Mus musculus Sorbs1, Sorbin and SH3 domain-containing protein 1 (entries 1 to 199 of 399)

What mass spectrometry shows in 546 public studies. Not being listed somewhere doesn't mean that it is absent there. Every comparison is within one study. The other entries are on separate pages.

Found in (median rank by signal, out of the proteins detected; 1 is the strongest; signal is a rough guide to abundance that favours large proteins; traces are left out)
  aortic root | rank 140 of 2400 (1 study)
  intestinal smooth muscle | rank 92 of 960 (1 study)
  visceral adipose tissue | rank 260 of 6300 (2 studies, 170 to 340)
  mesangial cells | rank 200 of 3500 (1 study)
  dentate gyrus granule cell layer | rank 210 of 3700 (1 study)
  large intestine | rank 310 of 7300 (1 study)
  glomeruli | rank 390 of 9700 (1 study)
  epididymal white adipose tissue | rank 300 of 4800 (5 studies, 120 to 650)
  subcutaneous adipose tissue | rank 340 of 6200 (2 studies, 310 to 370)
  hippocampal CA pyramidal cell layer | rank 270 of 3800 (1 study)
  cerebral microvessels | rank 220 of 2300 (1 study)
  diaphragm | rank 350 of 6100 (1 study)
  middle cerebral artery | rank 160 of 1100 (1 study)
  kidney glomerulus | rank 460 of 8800 (1 study)
  small mesenteric artery | rank 160 of 1100 (1 study)
  glomerular endothelial cells | rank 340 of 4000 (1 study)
  cardiomyocytes | rank 320 of 3400 (4 studies, 91 to 1000)
  thoracic aorta | rank 370 of 4400 (2 studies, 360 to 380)
  forebrain | rank 490 of 7600 (1 study)
  left ventricle | rank 390 of 4700 (6 studies, 200 to 960)
  gonadal adipose tissue | rank 480 of 6400 (1 study)
  right ventricle | rank 430 of 4800 (4 studies, 300 to 1000)
  heart infarct border zone | rank 350 of 2900 (1 study)
  brain endothelial cells | rank 380 of 3100 (7 studies, 220 to 910)
  heart | rank 420 of 3400 (36 studies, middle half 320 to 540)
  lens fiber cells | rank 350 of 2300 (1 study)
  stomach | rank 640 of 7700 (3 studies, 440 to 660)
  heart left ventricle | rank 350 of 2200 (7 studies, 220 to 1600)
  gonadal white adipocytes | rank 650 of 7600 (1 study)
  colon | rank 430 of 3300 (12 studies, middle half 360 to 660)
  circle of Willis | rank 490 of 4000 (1 study)
  cecum | rank 520 of 4200 (1 study)
  aortic arch | rank 380 of 1900 (2 studies, 260 to 510)
  sciatic nerve | rank 750 of 6400 (5 studies, 440 to 1100)
  subcutaneous white adipose tissue | rank 740 of 6100 (3 studies, 500 to 990)
  aorta | rank 520 of 2800 (6 studies, 200 to 680)
  dorsal root ganglion | rank 880 of 7900 (3 studies, 550 to 1300)
  thalamus | rank 960 of 8800 (1 study)
  cortical astrocytes | rank 640 of 3900 (2 studies, 550 to 740)
  fibroblasts | rank 920 of 7900 (1 study)
  right atrium | rank 770 of 5500 (2 studies, 460 to 1100)
  liver sinusoidal endothelial cells | rank 850 of 6500 (1 study)
  left atrium | rank 790 of 5300 (2 studies, 370 to 1200)
  astrocytes | rank 920 of 6800 (2 studies, 500 to 1400)
  lung endothelial cells | rank 360 of 900 (1 study)
  adipose tissue | rank 990 of 6500 (1 study)
  lens | rank 680 of 3100 (2 studies, 520 to 840)
  heart endothelial cells | rank 360 of 820 (1 study)
  intestine | rank 1100 of 7600 (3 studies, 960 to 1500)
  muscle | rank 740 of 3500 (2 studies, 570 to 910)
  brown adipose tissue | rank 840 of 4300 (11 studies, middle half 750 to 1000)
  soleus muscle | rank 860 of 4500 (6 studies, 420 to 1100)
  full-grown oocytes | rank 730 of 3200 (2 studies, 590 to 860)
  cecal submucosal edema | rank 580 of 2100 (1 study)
  colon (Mus musculus with Citrobacter rodentium) | rank 890 of 4700 (1 study)
  abscess interface (Mus musculus with Staphylococcus aureus) | rank 620 of 2200 (1 study)
  mini-oocytes | rank 1000 of 6000 (1 study)
  superior mesenteric artery | rank 660 of 2400 (1 study)
  kidney abscess (Mus musculus with Staphylococcus aureus) | rank 620 of 2100 (1 study)
  sublingual gland | rank 860 of 3900 (1 study)
  B16-F10 cells | rank 1300 of 7400 (1 study)
  lung | rank 1100 of 5700 (18 studies, middle half 660 to 1700)
  reticulocytes | rank 740 of 2500 (1 study)
  seminal vesicle | rank 360 of 560 (1 study)
  glomerulus | rank 1000 of 4200 (5 studies, 610 to 1100)
  suprachiasmatic nucleus | rank 600 of 1500 (1 study)
  flexor digitorum brevis muscle | rank 660 of 1700 (1 study)
  distal colon | rank 1300 of 6000 (1 study)
  nucleus pulposus | rank 1100 of 4300 (1 study)
  cochlea | rank 620 of 1300 (1 study)
  renal proximal tubule cells | rank 790 of 2000 (1 study)
  hippocampal neurons | rank 1500 of 7300 (2 studies, 1200 to 1800)
  bEnd.3 cells | rank 1300 of 5300 (2 studies, 1100 to 1500)
  lung fibroblasts | rank 1500 of 7100 (1 study)
  calvarial osteoblasts | rank 1300 of 4800 (1 study)
  cortico-hippocampal neurons | rank 1100 of 3800 (1 study)
  spinal cord | rank 1100 of 3400 (4 studies, 1000 to 1300)
  kidney cortex | rank 790 of 1700 (2 studies, 460 to 1100)
  small intestine | rank 1500 of 6000 (2 studies, 1000 to 2000)
  podocytes | rank 1400 of 5500 (2 studies, 880 to 2000)
  spleen | rank 1700 of 7500 (9 studies, middle half 800 to 1800)
  striatum | rank 1400 of 5100 (9 studies, middle half 1200 to 1800)
  liver endothelial cells | rank 1300 of 4100 (1 study)
  muscle-tendon junction | rank 1200 of 3400 (1 study)
  prefrontal cortex | rank 1600 of 5600 (4 studies, 1500 to 3500)
  MII oocytes | rank 1500 of 5200 (3 studies, 1100 to 2200)
  1-cell embryo | rank 1000 of 2500 (1 study)
  submandibular gland | rank 1300 of 3900 (1 study)
  oocytes | rank 1100 of 2800 (4 studies, 280 to 2000)
  tendon | rank 1300 of 3600 (1 study)
  cerebellum | rank 1500 of 4500 (10 studies, middle half 1200 to 2000)
  embryonic fibroblasts | rank 1700 of 6500 (14 studies, middle half 1500 to 2300)
  primary neurons | rank 2100 of 9200 (1 study)
  hypothalamus | rank 1800 of 6300 (5 studies, 1500 to 2200)
  tenocytes | rank 1800 of 6200 (1 study)
  olfactory bulb | rank 1600 of 4800 (2 studies, 990 to 2100)
  ileum | rank 1400 of 3600 (2 studies, 690 to 2100)
  prostate | rank 1300 of 3100 (2 studies, 1200 to 1300)
  pericytes | rank 1600 of 5000 (1 study)
  late 1-cell embryo | rank 1700 of 5200 (2 studies, 1300 to 2100)
  proximal colon | rank 1800 of 5900 (1 study)
  kidney | rank 1700 of 5500 (22 studies, middle half 1300 to 1900)
  liver | rank 1700 of 5200 (72 studies, middle half 1300 to 2000)
  cerebral cortex | rank 1600 of 4800 (14 studies, middle half 1300 to 2000)
  ovary | rank 2000 of 6900 (2 studies, 1600 to 2500)
  4-cell embryo | rank 1500 of 3600 (2 studies, 1200 to 1800)
  late 2-cell embryo | rank 1800 of 5200 (2 studies, 1500 to 2000)
  skeletal muscle | rank 1500 of 3800 (9 studies, middle half 1100 to 2000)
  dentate gyrus | rank 1500 of 3800 (2 studies, 1400 to 1600)
  hepatocytes | rank 1800 of 5300 (4 studies, 150 to 2200)
  midbrain | rank 1800 of 5100 (1 study)
  hippocampus | rank 1700 of 4500 (37 studies, middle half 1400 to 2000)
  hippocampal slice culture | rank 1100 of 1800 (1 study)
  frontal cortex | rank 1900 of 5400 (2 studies, 1700 to 2100)
  paw skin | rank 2200 of 6900 (2 studies, 1800 to 2500)
  cortical neurons (Mus musculus with West Nile virus) | rank 1800 of 4800 (1 study)
  brain | rank 1900 of 5400 (39 studies, middle half 1200 to 2400)
  lung tumor | rank 1800 of 5000 (2 studies, 1300 to 2300)
  B16 cells | rank 2000 of 5600 (1 study)
  ventral tegmental area | rank 1500 of 3200 (1 study)
  C2C12 myotubes | rank 1600 of 3700 (4 studies, 530 to 2000)
  extensor digitorum longus muscle | rank 1500 of 3400 (2 studies, 1000 to 2100)
  jejunum | rank 2000 of 5400 (3 studies, 650 to 2400)
  lymph node fibroblastic reticular cells | rank 1400 of 2800 (1 study)
  MIN6 cells | rank 2500 of 8300 (1 study)
  cortex | rank 1800 of 4200 (1 study)
  LM3 cells | rank 2100 of 5800 (1 study)
  intestinal crypts | rank 1700 of 3800 (2 studies, 1400 to 2000)
  E0771 cells | rank 2200 of 6000 (1 study)
  gastrocnemius muscle | rank 1600 of 3400 (5 studies, 1000 to 2200)
  cortical neurons | rank 2100 of 5200 (6 studies, 970 to 3300)
  cancer-associated fibroblasts | rank 2100 of 5500 (1 study)
  NCU10K cells | rank 1800 of 3600 (1 study)
  ML-1 cells | rank 2500 of 7000 (1 study)
  cerebrospinal fluid | rank 1600 of 2800 (1 study)
  neural stem cells | rank 2200 of 5200 (2 studies, 360 to 4000)
  nucleus accumbens | rank 1800 of 3500 (2 studies, 1100 to 2500)
  microglia | rank 2400 of 6300 (3 studies, 2200 to 2600)
  skin fibroblasts | rank 2200 of 5400 (1 study)
  skin | rank 2300 of 5400 (2 studies, 1700 to 2800)
  mixed forebrain culture | rank 1800 of 3300 (1 study)
  muscle stem cells | rank 2400 of 5900 (2 studies, 1800 to 3100)
  morula | rank 2100 of 4300 (2 studies, 1800 to 2400)
  primary hepatocytes | rank 2200 of 4900 (2 studies, 1800 to 2700)
  embryonic cerebral cortex | rank 2500 of 6200 (2 studies, 2200 to 2800)
  tibialis anterior muscle | rank 1600 of 2400 (2 studies, 1300 to 1800)
  mammary xenograft tumor (Homo sapiens with Mus musculus) | rank 3000 of 8100 (1 study)
  blastocyst | rank 2200 of 4400 (3 studies, 2000 to 2500)
  quadriceps muscle | rank 1900 of 3100 (3 studies, 1100 to 2600)
  neuroblastoma tumor | rank 3200 of 8200 (2 studies, 3100 to 3400)
  spinal cord stem cell cultures | rank 2500 of 4900 (1 study)
  MH22a cells | rank 2900 of 6300 (1 study)
  neocortex | rank 2600 of 5100 (1 study)
  kidney tubules | rank 2900 of 6100 (2 studies, 2800 to 3000)
  cardiac outflow tract | rank 3000 of 6200 (1 study)
  colon epithelial cells | rank 3000 of 5800 (2 studies, 2800 to 3100)
  pancreas | rank 3400 of 7400 (2 studies, 1500 to 5300)
  pancreatic islets | rank 3400 of 7200 (4 studies, 2300 to 3800)
  lung neutrophils | rank 2400 of 3800 (1 study)
  testis | rank 3400 of 7200 (5 studies, 3200 to 4400)
  neural retina | rank 3100 of 6200 (2 studies, 2900 to 3400)
  alveolar type 2 cells | rank 2500 of 3700 (1 study)
  lung adenocarcinoma cells | rank 3000 of 5500 (1 study)
  NIH-3T3 cells | rank 3100 of 5700 (3 studies, 3000 to 3100)
  BV-2 cells | rank 3200 of 6200 (3 studies, 2200 to 5400)
  hepatoma cells | rank 3800 of 8600 (1 study)
  BMA3.1A7 cells | rank 3100 of 5500 (1 study)
  Paneth cells (Mus musculus with Salmonella enterica) | rank 2800 of 4600 (1 study)
  colon epithelium (Mus musculus with Citrobacter rodentium) | rank 3300 of 6300 (1 study)
  CD8+ T cells | rank 3600 of 7300 (4 studies, 2900 to 5400)
  C2C12 cells | rank 3600 of 7200 (1 study)
  Paneth cells | rank 2900 of 4600 (1 study)
  cortical GFP-negative cells | rank 2900 of 4700 (1 study)
  retina | rank 3200 of 5300 (6 studies, 1500 to 5100)
  round spermatids | rank 3300 of 5200 (1 study)
  Hepa 1-6 cells | rank 4100 of 7800 (1 study)
  pancreatic cancer cells | rank 3900 of 7100 (1 study)
  thymus | rank 4200 of 7900 (2 studies, 3000 to 5400)
  mIMCD3 cells | rank 3500 of 5500 (1 study)
  spinal cord neural stem cells | rank 3500 of 5400 (1 study)
  CGR8 cells | rank 3800 of 6000 (1 study)
  Th17 cells | rank 3800 of 6000 (1 study)
  intestinal epithelial cells | rank 4200 of 7300 (1 study)
  LLC cells | rank 3600 of 5500 (1 study)
  femur | rank 4000 of 6200 (1 study)
  pelvis | rank 4000 of 6100 (1 study)
  embryonic stem cells | rank 4200 of 6500 (4 studies, 2900 to 5500)
  hippocampal graft (Homo sapiens with Mus musculus) | rank 4700 of 7600 (1 study)
  IMG microglial cells | rank 4700 of 7700 (2 studies, 4700 to 4800)
  embryo head | rank 4700 of 7400 (1 study)
  posterior presomitic mesoderm | rank 4800 of 7400 (1 study)
  lymph node T cells | rank 4700 of 7000 (1 study)
  B cells | rank 4900 of 7500 (1 study)
  anterior presomitic mesoderm | rank 4900 of 7500 (1 study)
  somites | rank 5000 of 7500 (1 study)

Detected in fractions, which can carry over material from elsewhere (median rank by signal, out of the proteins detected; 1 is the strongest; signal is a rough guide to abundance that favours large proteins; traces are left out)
  gonadal white adipocytes, culture medium | rank 390 of 6900 (1 study)
  spinal cord, insoluble fraction | rank 310 of 3800 (1 study)
  heart, membranes | rank 360 of 4900 (1 study)
  heart, mitochondria | rank 260 of 1900 (2 studies, 170 to 350)